RRM domain-containing protein (5579810) in Aedes aegypti

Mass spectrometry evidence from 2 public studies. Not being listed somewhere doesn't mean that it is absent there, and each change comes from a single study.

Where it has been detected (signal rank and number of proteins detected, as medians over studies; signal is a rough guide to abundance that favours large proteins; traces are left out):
* Aag-2 cells: rank 160 of 1400 (1 study)
* Aag-2 cells (Aedes aegypti with Chikungunya virus): rank 260 of 1300 (1 study)
* testis (Aedes aegypti with Wolbachia pipientis): rank 490 of 2400 (1 study)
* embryo (Aedes aegypti with Wolbachia pipientis): rank 520 of 1000 (1 study)